## Proteins in conditioned medium of the human NSCLC cell line H1703 (rows 1–272 of 1091)

Medium conditioned by the non-small cell lung cancer line H1703 was collected to profile the proteins the cells release. H1703 was the least cisplatin-sensitive line in the study (IC50 about 14.4 µM). Cisplatin kills cells by crosslinking DNA.

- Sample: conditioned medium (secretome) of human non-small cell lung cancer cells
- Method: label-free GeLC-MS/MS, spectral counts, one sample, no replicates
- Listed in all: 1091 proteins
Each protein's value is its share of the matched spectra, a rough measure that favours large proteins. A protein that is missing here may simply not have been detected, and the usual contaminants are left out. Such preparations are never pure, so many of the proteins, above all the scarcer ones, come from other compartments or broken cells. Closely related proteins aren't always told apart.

| symbol | name | abundance (%) |
| --- | --- | --- |
| FLNB | Filamin-B | 1.1 |
| FLNA | Filamin-A | 1.1 |
| PLEC | Plectin | 1 |
| NID1 | Nidogen-1 | 0.94 |
| VIM | Vimentin | 0.85 |
| HSPA8 | Heat shock cognate 71 kDa protein | 0.81 |
| VCL | Vinculin | 0.74 |
| COL5A2 | Collagen alpha-2(V) chain | 0.7 |
| ENO1 | Alpha-enolase | 0.69 |
| FASN | Fatty acid synthase | 0.65 |
| HSP90AA1 | Heat shock protein HSP 90-alpha | 0.62 |
| LMNA | Prelamin-A/C | 0.62 |
| SERPINE1 | Plasminogen activator inhibitor 1 | 0.59 |
| ACTG1 | Actin, cytoplasmic 2 | 0.59 |
| TXNRD1 | Thioredoxin reductase 1, cytoplasmic | 0.58 |
| HNRNPA2B1 | Heterogeneous nuclear ribonucleoproteins A2/B1 | 0.56 |
| SPTAN1 | Spectrin alpha chain, non-erythrocytic 1 | 0.55 |
| HSP90AB1 | Heat shock protein HSP 90-beta | 0.51 |
| ACTN1 | Alpha-actinin-1 | 0.49 |
| CLTC | Clathrin heavy chain 1 | 0.47 |
| TUBB4B | Tubulin beta-4B chain | 0.46 |
| ALDH1A1 | Aldehyde dehydrogenase 1A1 | 0.45 |
| TPM3 | Tropomyosin alpha-3 chain | 0.45 |
| IGF2R | Cation-independent mannose-6-phosphate receptor | 0.45 |
| APP | Amyloid-beta precursor protein | 0.42 |
| TLN1 | Talin-1 | 0.42 |
| NUCB1 | Nucleobindin-1 | 0.42 |
| GAPDH | Glyceraldehyde-3-phosphate dehydrogenase | 0.42 |
| YWHAE | 14-3-3 protein epsilon | 0.41 |
| MSN | Moesin | 0.41 |
| TUBA1B | Tubulin alpha-1B chain | 0.41 |
| TKT | Transketolase | 0.39 |
| EEF1A1 | Elongation factor 1-alpha 1 | 0.39 |
| GDI2 | Rab GDP dissociation inhibitor beta | 0.39 |
| LDHB | L-lactate dehydrogenase B chain | 0.38 |
| ALDOA | Fructose-bisphosphate aldolase A | 0.38 |
| CCT8 | T-complex protein 1 subunit theta | 0.38 |
| HSPA4 | Heat shock 70 kDa protein 4 | 0.37 |
| QSOX1 | Sulfhydryl oxidase 1 | 0.37 |
| PGK1 | Phosphoglycerate kinase 1 | 0.37 |
| RPS27A | Ubiquitin-ribosomal protein eS31 fusion protein | 0.36 |
| COL12A1 | Collagen alpha-1(XII) chain | 0.35 |
| HSPA1B | Heat shock 70 kDa protein 1B | 0.35 |
| HSPA5 | Endoplasmic reticulum chaperone BiP | 0.35 |
| EEF2 | Elongation factor 2 | 0.35 |
| NCL | Nucleolin | 0.35 |
| MYH9 | Myosin-9 | 0.33 |
| DDB1 | DNA damage-binding protein 1 | 0.33 |
| PKM | Pyruvate kinase PKM | 0.33 |
| FKBP4 | Peptidyl-prolyl cis-trans isomerase FKBP4 | 0.33 |
| SPTBN1 | Spectrin beta chain, non-erythrocytic 1 | 0.31 |
| MAP4 | Microtubule-associated protein 4 | 0.31 |
| DAG1 | Dystroglycan 1 | 0.31 |
| PXDN | Peroxidasin homolog | 0.31 |
| ACLY | ATP-citrate synthase | 0.31 |
| CLSTN1 | Calsyntenin-1 | 0.3 |
| HNRNPA1 | Heterogeneous nuclear ribonucleoprotein A1 | 0.3 |
| CALR | Calreticulin | 0.3 |
| VCP | Transitional endoplasmic reticulum ATPase | 0.3 |
| CAP1 | Adenylyl cyclase-associated protein 1 | 0.29 |
| MACF1 | Microtubule-actin cross-linking factor 1, isoforms 1/2/3/4/5 | 0.28 |
| PSAP | Prosaposin | 0.27 |
| SERPINH1 | Serpin H1 | 0.27 |
| IPO5 | Importin-5 | 0.27 |
| PGAM1 | Phosphoglycerate mutase 1 | 0.27 |
| TARS1 | Threonine--tRNA ligase 1, cytoplasmic | 0.27 |
| CCT5 | T-complex protein 1 subunit epsilon | 0.27 |
| APLP2 | Amyloid beta precursor like protein 2 | 0.26 |
| ACTN4 | Alpha-actinin-4 | 0.26 |
| CCT3 | T-complex protein 1 subunit gamma | 0.26 |
| PPIA | Peptidyl-prolyl cis-trans isomerase A | 0.25 |
| HNRNPK | Heterogeneous nuclear ribonucleoprotein K | 0.25 |
| IQGAP1 | Ras GTPase-activating-like protein IQGAP1 | 0.25 |
| PLS3 | Plastin-3 | 0.25 |
| HSPD1 | 60 kDa heat shock protein, mitochondrial | 0.25 |
| PSAT1 | Phosphoserine aminotransferase | 0.24 |
| CD109 | CD109 antigen | 0.24 |
| LDHA | L-lactate dehydrogenase A chain | 0.24 |
| TPI1 | Triosephosphate isomerase | 0.24 |
| STIP1 | Stress-induced-phosphoprotein 1 | 0.24 |
| P4HB | Protein disulfide-isomerase | 0.24 |
| HSPH1 | Heat shock protein 105 kDa | 0.23 |
| PFN1 | Profilin-1 | 0.23 |
| DYNC1H1 | Cytoplasmic dynein 1 heavy chain 1 | 0.23 |
| CAD | Multifunctional protein CAD | 0.23 |
| PABPC1 | Polyadenylate-binding protein 1 | 0.23 |
| CCT2 | T-complex protein 1 subunit beta | 0.22 |
| PDIA4 | Protein disulfide-isomerase A4 | 0.22 |
| SF3B3 | Splicing factor 3B subunit 3 | 0.22 |
| EIF4A1 | Eukaryotic initiation factor 4A-I | 0.22 |
| PDIA3 | Protein disulfide-isomerase A3 | 0.22 |
| TCP1 | T-complex protein 1 subunit alpha | 0.22 |
| EZR | Ezrin | 0.21 |
| PRDX1 | Peroxiredoxin-1 | 0.21 |
| NPEPPS | Puromycin-sensitive aminopeptidase | 0.21 |
| LAMA5 | Laminin subunit alpha-5 | 0.21 |
| ATIC | Bifunctional purine biosynthesis protein ATIC | 0.21 |
| ANXA2 | Annexin A2 | 0.21 |
| EIF3B | Eukaryotic translation initiation factor 3 subunit B | 0.21 |
| CLSTN3 | Calsyntenin-3 | 0.21 |
| HSP90B1 | Endoplasmin | 0.21 |
| PA2G4 | Proliferation-associated protein 2G4 | 0.21 |
| EEF1G | Elongation factor 1-gamma | 0.21 |
| UCHL1 | Ubiquitin carboxyl-terminal hydrolase isozyme L1 | 0.2 |
| NPM1 | Nucleophosmin | 0.2 |
| FSCN1 | Fascin | 0.2 |
| KARS1 | Lysine--tRNA ligase | 0.19 |
| YWHAZ | 14-3-3 protein zeta/delta | 0.19 |
| LAMC1 | Laminin subunit gamma-1 | 0.19 |
| NME2 | Nucleoside diphosphate kinase B | 0.19 |
| CAND1 | Cullin-associated NEDD8-dissociated protein 1 | 0.19 |
| TFRC | Transferrin receptor protein 1 | 0.19 |
| CCT7 | T-complex protein 1 subunit eta | 0.18 |
| LRP1 | Prolow-density lipoprotein receptor-related protein 1 | 0.18 |
| PDCD6IP | Programmed cell death 6-interacting protein | 0.18 |
| SERBP1 | SERPINE1 mRNA-binding protein 1 | 0.18 |
| PLOD3 | Multifunctional procollagen lysine hydroxylase and glycosyltransferase LH3 | 0.18 |
| LASP1 | LIM and SH3 domain protein 1 | 0.18 |
| HNRNPD | Heterogeneous nuclear ribonucleoprotein D0 | 0.18 |
| DHX9 | ATP-dependent RNA helicase A | 0.18 |
| STMN1 | Stathmin | 0.18 |
| TPM2 | Tropomyosin beta chain | 0.18 |
| EPRS1 | Bifunctional glutamate/proline--tRNA ligase | 0.18 |
| AHCY | Adenosylhomocysteinase | 0.17 |
| EIF5A | Eukaryotic translation initiation factor 5A-1 | 0.17 |
| CNDP2 | Cytosolic non-specific dipeptidase | 0.17 |
| DLD | Dihydrolipoyl dehydrogenase, mitochondrial | 0.17 |
| CORO1C | Coronin-1C | 0.17 |
| PFAS | Phosphoribosylformylglycinamidine synthase | 0.17 |
| FUCA2 | Plasma alpha-L-fucosidase | 0.17 |
| NAP1L1 | Nucleosome assembly protein 1-like 1 | 0.16 |
| XRCC5 | X-ray repair cross-complementing protein 5 | 0.16 |
| CCT6A | T-complex protein 1 subunit zeta | 0.16 |
| RUVBL1 | RuvB-like 1 | 0.16 |
| LTA4H | Leukotriene A-4 hydrolase | 0.16 |
| HSPB1 | Heat shock protein beta-1 | 0.16 |
| CFL1 | Cofilin-1 | 0.16 |
| ERAP1 | Endoplasmic reticulum aminopeptidase 1 | 0.16 |
| PPIB | Peptidyl-prolyl cis-trans isomerase B | 0.16 |
| LRPPRC | Leucine-rich PPR motif-containing protein, mitochondrial | 0.16 |
| RNPEP | Aminopeptidase B | 0.16 |
| ILF3 | Interleukin enhancer-binding factor 3 | 0.15 |
| PAFAH1B1 | Platelet-activating factor acetylhydrolase IB subunit beta | 0.15 |
| PRKCSH | Glucosidase 2 subunit beta | 0.15 |
| ANXA1 | Annexin A1 | 0.15 |
| CACYBP | Calcyclin-binding protein | 0.15 |
| LDLR | Low-density lipoprotein receptor | 0.15 |
| CCT4 | T-complex protein 1 subunit delta | 0.15 |
| KPNB1 | Importin subunit beta-1 | 0.15 |
| PLOD1 | Procollagen-lysine,2-oxoglutarate 5-dioxygenase 1 | 0.15 |
| GGH | Gamma-glutamyl hydrolase | 0.15 |
| FBN1 | Fibrillin-1 | 0.15 |
| NONO | Non-POU domain-containing octamer-binding protein | 0.15 |
| DDX39B | Spliceosome RNA helicase DDX39B | 0.15 |
| TPR | Nucleoprotein TPR | 0.15 |
| PSMA1 | Proteasome subunit alpha type-1 | 0.15 |
| SFPQ | Splicing factor, proline- and glutamine-rich | 0.15 |
| MAP1B | Microtubule-associated protein 1B | 0.15 |
| HMGB2 | High mobility group protein B2 | 0.15 |
| MDH2 | Malate dehydrogenase, mitochondrial | 0.15 |
| WDR1 | WD repeat-containing protein 1 | 0.15 |
| PDGFC | Platelet-derived growth factor C | 0.15 |
| RBMX | RNA-binding motif protein, X chromosome | 0.15 |
| NAMPT | Nicotinamide phosphoribosyltransferase | 0.15 |
| FBLN1 | Fibulin-1 | 0.14 |
| YWHAG | 14-3-3 protein gamma | 0.14 |
| AHNAK | Neuroblast differentiation-associated protein AHNAK | 0.14 |
| NUDC | Nuclear migration protein nudC | 0.14 |
| HNRNPAB | Heterogeneous nuclear ribonucleoprotein A/B | 0.14 |
| PSMD2 | 26S proteasome non-ATPase regulatory subunit 2 | 0.14 |
| NASP | Nuclear autoantigenic sperm protein | 0.14 |
| NARS1 | Asparagine--tRNA ligase, cytoplasmic | 0.14 |
| SYNCRIP | Heterogeneous nuclear ribonucleoprotein Q | 0.14 |
| HMGB1 | High mobility group protein B1 | 0.14 |
| GPI | Glucose-6-phosphate isomerase | 0.14 |
| HYOU1 | Hypoxia up-regulated protein 1 | 0.14 |
| CLIC1 | Chloride intracellular channel protein 1 | 0.14 |
| UBA1 | Ubiquitin-like modifier-activating enzyme 1 | 0.13 |
| PRDX6 | Peroxiredoxin-6 | 0.13 |
| SSB | Lupus La protein | 0.13 |
| XRCC6 | X-ray repair cross-complementing protein 6 | 0.13 |
| SERPINB6 | Serpin B6 | 0.13 |
| GOT2 | Aspartate aminotransferase, mitochondrial | 0.13 |
| SEMA3A | Semaphorin-3A | 0.13 |
| PGD | 6-phosphogluconate dehydrogenase, decarboxylating | 0.13 |
| RPL10A | Large ribosomal subunit protein uL1 | 0.13 |
| FTH1 | Ferritin heavy chain | 0.13 |
| TXNDC5 | Thioredoxin domain-containing protein 5 | 0.13 |
| GANAB | Neutral alpha-glucosidase AB | 0.13 |
| HNRNPC | Heterogeneous nuclear ribonucleoproteins C1/C2 | 0.13 |
| BASP1 | Brain acid soluble protein 1 | 0.13 |
| PRMT1 | Protein arginine N-methyltransferase 1 | 0.13 |
| ACTR3 | Actin-related protein 3 | 0.13 |
| HSPA9 | Stress-70 protein, mitochondrial | 0.13 |
| NRDC | Nardilysin | 0.13 |
| HNRNPA3 | Heterogeneous nuclear ribonucleoprotein A3 | 0.13 |
| FKBP5 | Peptidyl-prolyl cis-trans isomerase FKBP5 | 0.13 |
| PPP2R1A | Serine/threonine-protein phosphatase 2A 65 kDa regulatory subunit A alpha isoform | 0.13 |
| GLUD1 | Glutamate dehydrogenase 1, mitochondrial | 0.13 |
| RACK1 | Small ribosomal subunit protein RACK1 | 0.13 |
| HEXB | Beta-hexosaminidase subunit beta | 0.12 |
| EIF2S3 | Eukaryotic translation initiation factor 2 subunit 3 | 0.12 |
| RCC2 | Protein RCC2 | 0.12 |
| AP2B1 | AP-2 complex subunit beta | 0.12 |
| COPA | Coatomer subunit alpha | 0.12 |
| GARS1 | Glycine--tRNA ligase | 0.12 |
| NUDT5 | ADP-sugar pyrophosphatase | 0.12 |
| FREM2 | FRAS1-related extracellular matrix protein 2 | 0.12 |
| STRAP | Serine-threonine kinase receptor-associated protein | 0.12 |
| HARS1 | Histidine--tRNA ligase, cytoplasmic | 0.12 |
| TAGLN2 | Transgelin-2 | 0.12 |
| PARK7 | Parkinson disease protein 7 | 0.12 |
| HNRNPL | Heterogeneous nuclear ribonucleoprotein L | 0.12 |
| PNP | Purine nucleoside phosphorylase | 0.12 |
| ADAM9 | Disintegrin and metalloproteinase domain-containing protein 9 | 0.12 |
| RBBP7 | Histone-binding protein RBBP7 | 0.12 |
| CCN2 | CCN family member 2 | 0.12 |
| CALM1 |  | 0.12 |
| RUVBL2 | RuvB-like 2 | 0.11 |
| SLC3A2 | Amino acid transporter heavy chain SLC3A2 | 0.11 |
| SEPTIN2 | Septin-2 | 0.11 |
| TPP2 | Tripeptidyl-peptidase 2 | 0.11 |
| GSS | Glutathione synthetase | 0.11 |
| PAICS | Bifunctional phosphoribosylaminoimidazole carboxylase/phosphoribosylaminoimidazole succinocarboxamide synthetase | 0.11 |
| TIMP1 | Metalloproteinase inhibitor 1 | 0.11 |
| EIF3A | Eukaryotic translation initiation factor 3 subunit A | 0.11 |
| PSMA6 | Proteasome subunit alpha type-6 | 0.11 |
| ARPC2 | Actin-related protein 2/3 complex subunit 2 | 0.11 |
| FABP5 | Fatty acid-binding protein 5 | 0.11 |
| RDX | Radixin | 0.11 |
| IGFBP2 | Insulin-like growth factor-binding protein 2 | 0.11 |
| AIFM1 | Apoptosis-inducing factor 1, mitochondrial | 0.11 |
| PCNA | Proliferating cell nuclear antigen | 0.11 |
| ILF2 | Interleukin enhancer-binding factor 2 | 0.1 |
| COTL1 | Coactosin-like protein | 0.1 |
| SEPTIN7 | Septin-7 | 0.1 |
| CTTN | Src substrate cortactin | 0.1 |
| B2M | Beta-2-microglobulin | 0.1 |
| CSE1L | Exportin-2 | 0.1 |
| MAGEA4 | Melanoma-associated antigen 4 | 0.1 |
| CAPZB | F-actin-capping protein subunit beta | 0.1 |
| RPS3 | Small ribosomal subunit protein uS3 | 0.1 |
| RPLP0 | Large ribosomal subunit protein uL10 | 0.1 |
| ACTR2 | Actin-related protein 2 | 0.1 |
| PRKDC | DNA-dependent protein kinase catalytic subunit | 0.1 |
| PTPRF | Receptor-type tyrosine-protein phosphatase F | 0.1 |
| APEX1 | DNA repair nuclease/redox regulator APEX1 | 0.1 |
| MAT2A | S-adenosylmethionine synthase isoform type-2 | 0.1 |
| UAP1 | UDP-N-acetylhexosamine pyrophosphorylase | 0.1 |
| SEMA4B | Semaphorin-4B | 0.1 |
| GOT1 | Aspartate aminotransferase, cytoplasmic | 0.1 |
| DARS1 | Aspartate--tRNA ligase, cytoplasmic | 0.1 |
| USP5 | Ubiquitin carboxyl-terminal hydrolase 5 | 0.1 |
| MAPRE1 | Microtubule-associated protein RP/EB family member 1 | 0.097 |
| MCM6 | DNA replication licensing factor MCM6 | 0.097 |
| FTL | Ferritin light chain | 0.097 |
| FH | Fumarate hydratase, mitochondrial | 0.097 |
| GDI1 | Rab GDP dissociation inhibitor alpha | 0.097 |
| PSME2 | Proteasome activator complex subunit 2 | 0.097 |
| ARHGDIA | Rho GDP-dissociation inhibitor 1 | 0.097 |
| ATP5F1B | ATP synthase F(1) complex subunit beta, mitochondrial | 0.097 |
| EFTUD2 | 116 kDa U5 small nuclear ribonucleoprotein component | 0.097 |
| RPSA | Small ribosomal subunit protein uS2 | 0.097 |
| PYGL | Glycogen phosphorylase, liver form | 0.097 |
| AARS1 | Alanine--tRNA ligase, cytoplasmic | 0.097 |
| RPL5 | Large ribosomal subunit protein uL18 | 0.097 |
| CHORDC1 | Cysteine and histidine-rich domain-containing protein 1 | 0.097 |
| GLA | Alpha-galactosidase A | 0.097 |
| PGM1 | Phosphoglucomutase-1 | 0.097 |
| PDIA6 | Protein disulfide-isomerase A6 | 0.097 |
| PSME3 | Proteasome activator complex subunit 3 | 0.097 |
| CAST | Calpastatin | 0.097 |

Nidogen-1, collagen V alpha-2, plasminogen activator inhibitor 1 and the mannose-6-phosphate receptor IGF2R stand out among the secreted and membrane proteins. Thioredoxin reductase 1 and aldehyde dehydrogenase 1A1 also rank high.